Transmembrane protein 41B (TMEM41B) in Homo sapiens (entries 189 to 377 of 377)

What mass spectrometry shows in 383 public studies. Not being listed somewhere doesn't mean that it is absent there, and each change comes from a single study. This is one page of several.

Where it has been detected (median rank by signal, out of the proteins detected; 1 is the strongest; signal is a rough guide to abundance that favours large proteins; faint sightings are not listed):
  LPS141 cells	#4000 of 6600 (1 study)
  Flp-In T-REx 293 cells	#4500 of 8300 (1 study)
  A375 cells	#4100 of 6800 (2 studies, 3700 to 4500)
  MM1 cells	#3800 of 5900 (1 study)
  OCI-AML3 cells	#3800 of 6000 (1 study)
  Huh7 cells (Homo sapiens with SARS coronavirus)	#4000 of 6500 (1 study)
  kidney endothelial cells	#4600 of 8500 (1 study)
  DU145 cells	#3900 of 6000 (1 study)
  OCI-AML5 cells	#3800 of 5900 (1 study)
  A549 cells (Homo sapiens with Simian adenovirus Y25 with Severe acute respiratory syndrome coronavirus 2)	#4000 of 6400 (1 study)
  SK-MEL-2 cells	#4100 of 6600 (1 study)
  KYSE-270 cells	#4600 of 8300 (1 study)
  iPSC-derived macrophages	#4000 of 6100 (2 studies, 1700 to 6200)
  hepatic stellate cells	#4100 of 6400 (1 study)
  blood outgrowth endothelial cells	#4700 of 8300 (1 study)
  liver metastasis	#4300 of 7000 (1 study)
  cardiac endothelial cells	#4800 of 8400 (1 study)
  colorectal cancer organoids	#4200 of 6400 (1 study)
  cultured cancer cells	#4700 of 8300 (1 study)
  MOLM-13 cells	#4500 of 7600 (2 studies, 3500 to 5500)
  Huh7 cells (Homo sapiens with Severe acute respiratory syndrome coronavirus 2)	#4600 of 7600 (1 study)
  HUVEC	#5000 of 8900 (2 studies, 4800 to 5200)
  embryonic stem cells	#4800 of 8100 (4 studies, 1600 to 5800)
  NB4 cells	#4200 of 6000 (1 study)
  Hep3B2.1-7 cells	#4400 of 6600 (1 study)
  enteroids	#4300 of 6300 (1 study)
  liver sinusoidal endothelial cells	#4500 of 6800 (1 study)
  SK-MEL-28 cells	#5600 of 11000 (1 study)
  MCF10A cells	#4900 of 8300 (2 studies, 3500 to 6400)
  LS180 cells	#5700 of 11000 (1 study)
  brain endothelial cells	#5100 of 8500 (1 study)
  Jurkat cells	#5000 of 8000 (4 studies, 3800 to 5800)
  pericytes	#4500 of 6500 (1 study)
  ovarian tumor	#5000 of 8100 (2 studies, 4600 to 5500)
  breast tumor	#4600 of 6700 (1 study)
  iPSC-derived dopaminergic neurons	#5200 of 8800 (1 study)
  COR-L24 cells	#5200 of 8500 (1 study)
  SH-SY5Y cells	#5200 of 8400 (7 studies, 3400 to 6300)
  valve interstitial cells	#4900 of 7600 (1 study)
  leukemic stem/progenitor cells	#5000 of 7800 (1 study)
  fibroblasts (Homo sapiens with Human betaherpesvirus 5)	#4700 of 6900 (1 study)
  embryoid bodies	#5600 of 9500 (1 study)
  liver endothelial cells	#5200 of 8400 (1 study)
  lung endothelial cells	#5300 of 8500 (1 study)
  293T cells (Homo sapiens with Severe acute respiratory syndrome coronavirus 2)	#5000 of 7600 (1 study)
  prefrontal cortex	#5300 of 8500 (1 study)
  MD55A3 cells	#5100 of 7700 (1 study)
  Ewing sarcoma cells	#5000 of 7300 (1 study)
  mobilized peripheral blood CD34+ cells	#5400 of 8300 (1 study)
  293T cells	#5100 of 7600 (1 study)
  D283 Med cells	#5800 of 9600 (1 study)
  glioma stem cells	#5500 of 8500 (2 studies, 4200 to 6800)
  BT-20 cells	#5400 of 8100 (1 study)
  MDA-MB-468 cells	#6200 of 11000 (1 study)
  Mast97 cells	#5700 of 8700 (1 study)
  KCNR cells	#5700 of 8700 (1 study)
  LS1034 cells	#5400 of 7900 (1 study)
  aortic endothelial cells	#5800 of 8600 (1 study)
  lymphoma cell lines	#6000 of 9100 (1 study)
  SNU-C5 cells (Homo sapiens with Escherichia coli)	#6300 of 9100 (1 study)
  1321N1 cells	#7000 of 11000 (1 study)

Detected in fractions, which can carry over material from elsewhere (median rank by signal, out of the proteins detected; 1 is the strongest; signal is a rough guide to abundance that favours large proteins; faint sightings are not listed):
  MDA-MB-231 cells, membranes	#400 of 4300 (1 study)
  HEK293T cells, REEP5-positive ER membrane vesicles	#420 of 3700 (1 study)
  ARPE-19 cells, late endosomes	#350 of 2400 (1 study)
  glioblastoma cells, mitochondria-associated membranes	#910 of 7500 (1 study)
  MDA-MB-231 cells, nucleus	#720 of 4600 (1 study)
  induced pluripotent stem cells, mitochondria-enriched membranes	#670 of 3300 (1 study)
  PNT2 cells, membranes	#690 of 3000 (1 study)
  A549 cells, early endosomes (Homo sapiens with Influenza A virus)	#1100 of 7400 (1 study)
  Caco-2 cells, membranes	#680 of 2600 (1 study)
  ARPE-19 cells, early endosomes	#710 of 2600 (1 study)
  IMR-5 cells, plasma membrane	#980 of 4500 (1 study)
  NLF cells, plasma membrane	#970 of 4300 (1 study)
  AMO-1 cells, cell surface	#910 of 3300 (1 study)
  A549 cells, late endosomes (Homo sapiens with Influenza A virus)	#1400 of 7200 (1 study)
  neuroblastoma xenograft, plasma membrane	#1300 of 4300 (1 study)
  NBL-S cells, plasma membrane	#1400 of 4800 (1 study)
  SH-SY5Y cells, plasma membrane	#1400 of 4600 (1 study)
  NGP cells, plasma membrane	#1600 of 5500 (1 study)
  IMR-90 cells, soluble fraction	#2000 of 7100 (1 study)

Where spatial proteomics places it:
  endoplasmic reticulum membrane	HEK293 cells
  endoplasmic reticulum, including peroxisome	NCI-H322 cells
  endoplasmic reticulum	HEK293 cells
  endoplasmic reticulum/sarcoplasmic reticulum	iPSC-CMs

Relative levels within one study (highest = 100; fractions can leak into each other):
  HCC38 cells 100, BT-20 cells 84, HCC1143 cells 84, SUM149PT cells 69, down to T47D cells 50
  Mono-Mac-6 cells 100, ME-1 cells 90, MM6 cells 90, Kasumi-1 cells 73, down to EOL-1 cells 18
  SU.86.86 cells 100, TT cells 96, KYSE-270 cells 54, COR-L24 cells 49
  Caco-2 cells membranes 100, PNT2 cells membranes 91, SK-BR-3 cells membranes 30
  HuH-6 cells 100, Hep3B cells 93, SNU-182 cells 74, HLE cells 56, down to PLC/PRF/5 cells 34
  A431 cells 100, SK-MEL-147 cells 74, K562 cells 67, BLM cells 66, down to Jurkat cells 25
  Huh-6 cells 100, Hep3B cells 92, SNU-182 cells 73, HLE cells 56, down to PLC/PRF/5 cells 34
  astrocytes 100, GIN28 cells 50, GIN31 cells 46, GIN8 cells 46
  astrocytes membranes 100, GIN8 cells membranes 37
  fractions of HEK293T cells: REEP5-positive ER membrane vesicles 100, microsomes 8, whole 3
  fractions of HEK293T cells: SEC61b-positive ER membrane vesicles 100, microsomes 12, whole 6
  fractions of MDA-MB-231 cells: motile vesicles 100, large extracellular vesicles 57, blebbisomes 49, small extracellular vesicles 3

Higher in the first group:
  human A673 Ewing sarcoma cells | 3D culture vs 2D adherent culture, control shGFP cells | 1.4x (n=3)
  adrenal gland tissue from children | adrenocortical tumour vs normal adrenal tissue | 1.6x (n=32)
  human ASC/TERT1 adipose-derived mesenchymal stem cells carrying an empty vector | osteogenic induction for 14 days vs growth medium (day 0), mock control cells | quantified only in mock day 14 (n=3)
  cultured human cancer cells carrying mutant p53 R273H | p62 knockdown vs control shRNA | 1.7x (n=2)
  cultured human cancer cells carrying mutant p53 R273H | p53 and p62 double knockdown vs control shRNA | 2x (n=2)
  cultured human cells | covalent PIN1 inhibitor CL71 vs DMSO | 1.4x (n=2)
  cultured human cells | STM METTL3 inhibitor vs DMSO | 1.5x (n=4)
  microdissected parenchymal regions of pancreas from pancreatic ductal adenocarcinoma patients | neoplastic parenchyma vs histologically healthy acinar parenchyma | 3.4x (n=9)
  patient-derived GNS166 glioma stem cells | 5 µM DDI199 (48 h) vs untreated | 3.3x (n=3)
  patient-derived GNS166 glioma stem cells cultured as adherent neural stem cell cultures | 5 µM FRB44 vs untreated | 2.4x (n=4)
  patient-derived GNS166 glioma stem cells cultured as adherent neural stem cell cultures | 5 µM FRB56 vs untreated | 2.4x (n=4)
  human HCT116 cells with auxin-inducible degron-tagged UPF1 | auxin-induced UPF1 depletion (12 h) vs DMSO | 1.5x (n=3)
  human HCT116 cells with auxin-inducible degron-tagged UPF1 | auxin-induced UPF1 depletion (15 h) vs DMSO | 1.5x (n=5)
  human HCT116 cells with auxin-inducible degron-tagged UPF1 | auxin-induced UPF1 depletion (18 h) vs DMSO | 1.7x (n=5)
  human HCT116 cells with auxin-inducible degron-tagged UPF1 | auxin-induced UPF1 depletion (24 h) vs DMSO | 2.3x (n=4)
  human HFF-1 foreskin fibroblasts | HCMV infection (72 h) vs mock, in ZAP knockout cells | 1.6x (n=4)
  human HFFF-TERT fibroblasts | vaccinia virus 4 h vs 18 h mock | 1.5x (n=3)
  human HFFF-TERT fibroblasts | vaccinia virus 18 h vs 18 h mock | 1.5x (n=3)
  human HMC3 microglial cells | Torin2 (24 h) vs DMSO | 1.8x (n=3)
  human HT-1080 fibrosarcoma cells | elesclomol with CuCl2 vs vehicle (DMSO) | 1.6x (n=3)
  human HT-1080 fibrosarcoma cells | RSL3 vs vehicle (DMSO) | 1.4x (n=3)
  human HT-29 colorectal adenocarcinoma cells | 50 µM mitragynine (24 h) vs DMSO vehicle | 1.9x (n=5)
  proliferative early-passage human IMR90 lung fibroblasts | serum starvation (0.01% FBS, 1 day) vs complete medium | 1.6x (n=3)
  laser-microdissected inner epidermis (excluding stratum corneum) of human skin biopsies | lesional psoriasis skin vs healthy control skin | 2.1x (n=8)
  human Ff-I01 iPSCs differentiated into hepatocyte-like cells in 2D culture | day 13 of differentiation vs day 0 iPSCs | 2.2x (n=3)
  human jejunal enteroids derived from adult stem cells | basal-out suspension culture vs Matrigel culture, both in differentiation medium for 6 days | 2.4x (n=4)
  human Jurkat T cells | activation for 6 h vs unstimulated | 2x (n=3)
  human K562 leukemia cells | CDS2 knockout vs control sgRNA | 2.2x (n=4)
  lysosomes isolated by Lyso-IP from human K562 CRISPRi cells (total lysosomal extract) | ATP6V1E1 knockdown vs non-targeting control | 1.5x (n=3)
  liver tissue from patients with hepatocellular carcinoma | hepatocellular carcinoma tumor vs adjacent non-tumor tissue | 1.6x (n=124)
  human LNCaP prostate cancer cells grown as 3D organoids in matrix | apalutamide-resistant vs parental | quantified only in Apalutamide-resistant 3D (n=4)
  human LNCaP cells grown in charcoal-stripped serum medium | 10 nM R1881 vs ethanol vehicle | 1.7x (n=3)
  human LNCaP cells | compound T (48 h) vs DMSO | 1.7x (n=3)
  cytosolic fraction of human MB135 myoblasts with inducible PABPN1 Ala16 | doxycycline-induced expanded PABPN1 (Ala16) vs vehicle | 1.5x (n=3)
  human MCF7 breast cancer cells | long-term estrogen-deprived (LTED) vs parental, both serum-starved and unstimulated | 1.7x (n=3)
  human MCF7 breast cancer cells | long-term estrogen-deprived (LTED) cells in their own estrogen-free medium vs parental cells in normal medium | 1.6x (n=3)
  human MCF7 breast cancer cells | long-term estrogen deprivation vs parental regular medium | 1.6x (n=3)
  human NCI-H2030 lung cancer cells | CDS2 knockout vs control sgRNA | 2x (n=4)
  human OMM2.5 uveal melanoma cells expressing Cas9 with a doxycycline-inducible CDS2 sgRNA | doxycycline-induced CDS2 knockout vs DMSO vehicle | 1.9x (n=3)
  human high-grade serous ovarian cancer cells | BCL2 inhibitor (72 h) vs DMSO | 1.8x (n=3)
  human pancreatic ductal adenocarcinoma cells | sotorasib plus JWJ-01-306 vs sotorasib alone (3 days) | 1.9x (n=3)
  human pancreatic ductal adenocarcinoma cells | JWJ-01-306 (5 days) vs DMSO | 2.6x (n=3)
  human pancreatic ductal adenocarcinoma cells | sotorasib plus JWJ-01-306 vs sotorasib alone (5 days) | 1.6x (n=3)
  human PC3 prostate cancer cells vs human RWPE-1 benign prostate epithelial cells | PC3 prostate cancer cells vs benign RWPE-1 cells, both in MEM | 1.6x (n=3)
  human RPE1 cells arrested in G1 with palbociclib | palbociclib 6 days vs 2 days | 1.4x (n=3)
  in vitro differentiated human SGBS adipocytes | 10 µM TBBPA vs DMSO (4 days) | 1.5x (n=4)
  in vitro differentiated human SGBS adipocytes | 10 µM TBBPA vs DMSO (8 days) | 2.7x (n=4)
  in vitro differentiated human SGBS adipocytes | 10 µM TCBPA vs DMSO (8 days) | 1.9x (n=4)
  human SK-MEL-2 melanoma cells | CDS2 knockout vs control sgRNA | 2.2x (n=4)
  human SK-N-BE2 neuroblastoma cells | VZV infection (48 h) vs uninfected | 1.8x (n=12)
  human SKOV3-IP1 ovarian cancer cells | 500 nM decitabine vs untreated | 2.4x (n=3)
  human U1 promonocytic cells latently infected with HIV-1 | DON plus prostratin vs untreated | 1.5x (n=3)
  human U937 promonocytic cells | DON plus prostratin vs untreated | 1.3x (n=3)

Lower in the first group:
  human Calu-3 cells | SARS-CoV-2 infection (24 h) vs mock | 1.5x (n=3)
  10-week cortical organoids differentiated from human induced pluripotent stem cells vs human induced pluripotent stem cells (UCLiOO017-A-1 line) | cortical organoids (IDMA medium) vs undifferentiated iPSCs | 3.7x (n=3)
  10-week cortical organoids differentiated from human induced pluripotent stem cells vs human induced pluripotent stem cells (UCLiOO017-A-1 line) | cortical organoids (BrainPhys medium) vs undifferentiated iPSCs | 3.1x (n=3)
  human K029A melanoma cells | chronic BRAF-inhibitor resistant vs parental, both DMSO-treated | 2.5x (n=3)
  human MHH-ES-1 Ewing sarcoma cells with doxycycline-inducible EWSR1-FLI1 shRNA | doxycycline-induced EWSR1-FLI1 knockdown vs untreated | 2.6x (n=3)
  formalin-fixed paraffin-embedded pancreas tissue from people | acinar cell carcinoma vs normal | 2.7x (n=9)
  formalin-fixed paraffin-embedded pancreas tissue from people | pancreatoblastoma vs normal | 4.2x (n=9)
  formalin-fixed paraffin-embedded pancreas tissue from people | pancreatic ductal adenocarcinoma vs normal | 2.5x (n=9)
  human U-2 OS osteosarcoma cells | 32 °C vs 37 °C in non-silencing control cells | 1.7x (n=4)

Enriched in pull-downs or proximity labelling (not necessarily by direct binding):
  anti-HA pull-downs from human A549 cells expressing HA-tagged viral proteins | HA-SARS-CoV-2 NSP6 pull-down vs control pull-down | quantified only in SARS2 NSP6 (n=4)
  StcE E447D mucin pull-downs from human Capan-2 pancreatic cancer cell lysate vs human Capan-2 pancreatic cancer cell lysate | StcE E447D pull-down vs unenriched lysate | 19x (n=3)
  neutravidin pull-downs of clicked probe-labeled proteins from human epithelial cancer cells | x-alk-IAA probe with UV vs DMSO vehicle | quantified only in x-alk-IAA UV (n=4)
  neutravidin pull-downs of clicked probe-labeled proteins from human epithelial cancer cells | x-alk-IAA probe with UV vs without UV | quantified only in x-alk-IAA UV (n=4)
  anti-FLAG pull-downs from human HaCaT keratinocytes expressing FLAG-tagged dengue virus envelope protein | wild-type envelope pull-down vs control pull-down | 6.2x (n=3)
  anti-FLAG pull-downs from human HaCaT keratinocytes expressing FLAG-tagged dengue virus envelope protein | E273T envelope pull-down vs control pull-down | 7.6x (n=3)
  Strep-Tactin pull-downs from human HEK293 Jump-In cells expressing Strep-HA tagged bait | SLC6A8 wild-type pull-down vs GFP alone | quantified only in SLC6A8 WT (n=2)
  GFP-Trap pull-downs from human HEK293T cells transiently expressing split-Venus constructs | ARL6IP1 homodimer (V1-ARL6IP1/V2-ARL6IP1) pull-down vs Venus control | quantified only in ARL6IP1 homodimer (n=3)
  GFP-Trap pull-downs from human HEK293T cells transiently expressing split-Venus constructs | ARL6IP1-FAM134B heterodimer (V1-ARL6IP1/V2-FAM134B) pull-down vs Venus control | quantified only in Heterodimer (n=3)
  anti-GFP BiCAP pull-downs from human HEK293T cells co-expressing V1 and V2 constructs | FAM134B BiCAP pull-down vs control vector pull-down, both with Torin 1 | 3.7x (n=3)
  human HEK293T cells expressing EMC3-mScarlet epitope-tag constructs | ER-tag anti-HA IP vs control-tag IP | quantified only in ER IP (n=3)
  anti-FLAG pull-downs from human Huh7 cells expressing FLAG-tagged dengue virus envelope protein | wild-type envelope pull-down vs control pull-down | 9.8x (n=3)
  anti-FLAG pull-downs from human Huh7 cells expressing FLAG-tagged dengue virus envelope protein | E273T envelope pull-down vs control pull-down | 12x (n=3)
  StcE E447D mucin pull-downs from human K562 leukemia cell lysate vs human K562 leukemia cell lysate | StcE E447D pull-down vs unenriched lysate | 9.2x (n=3)
  streptavidin pull-downs from human cells with doxycycline-induced NRAS Q61R expression after 14 days of senescence induction | 673A-Ald probe pull-down vs DMSO no-probe control | quantified only in 673A-Ald probe (n=4)
  probe-labelled, click-enriched proteins from human PANC-1 cells overexpressing ZDHHC20 | ZDHHC20(Y181G) vs wild-type ZDHHC20, both labelled with 18-Bz probe | quantified only in Y181G mutant (n=4)
  StcE E447D mucin pull-downs from human SK-BR-3 breast cancer cell lysate vs human SK-BR-3 breast cancer cell lysate | StcE E447D pull-down vs unenriched lysate | 74x (n=3)

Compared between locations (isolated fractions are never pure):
  Homo sapiens CD4+ T cells | membrane/organelle fraction vs cytosol, resting cells | 6x higher (n=3)
  cortical brain tissue of healthy adult humans | isolated cerebral vessels vs bulk cortical tissue | 4.6x higher (n=4)
  Homo sapiens | foreskin fibroblasts vs HS980 embryonic stem cells | 1.3x lower (n=3)
  human HEK293T cells expressing cleavable epitope-tagged REEP5 | microsomes vs cell lysate | 2.8x higher (n=3)
  Homo sapiens | hiPS cells vs HEK293 cells, both carrying inducible KRAB-dCas9 | 2.5x higher (n=3)
  extracellular vesicles from human MDA-MB-231 breast cancer cells | MoVes vs small EVs | 34x higher (n=3)

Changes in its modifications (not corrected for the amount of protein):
  K182 acetylation (Q5BJD5): human HAP1 cells | HDAC3 knockout with catalytically inactive HDAC3 vs wild type | 1.4x higher (n=3)
  S10 phosphorylation (Q5BJD5): human skin-derived mast cells cultured from skin | SCF (30 min) vs untreated | 1.6x higher (n=3)
  S10 phosphorylation (Q5BJD5): human skin-derived mast cells cultured from foreskin tissue | SCF (30 min) vs untreated | 1.6x higher (n=3)
  S35 phosphorylation (Q5BJD5): human PANC-1 pancreatic carcinoma cells | vvDD-IL2 vaccinia virus infection vs mock | 2.4x higher (n=4)
  S35 phosphorylation (Q5BJD5): human pancreatic ductal adenocarcinoma cells | copanlisib plus subasumstat (24 h) vs vehicle control (24 h) | 3.1x higher (n=3)
  T18 phosphorylation (Q5BJD5): human cardiac myocytes (HCM) in culture | 10% serum (10 min) vs untreated | 1.7x higher (n=4)
  T18 phosphorylation (Q5BJD5): human RPE1 epithelial cells | DYRK1B-SFB overexpression (doxycycline, 36 h) vs DYRK1B control line | 1.6x lower (n=2)
  T18 phosphorylation (Q5BJD5): human SW-480 colorectal adenocarcinoma cells | LB-100 (4 µM, 12 h) vs untreated | 3.5x higher (n=4)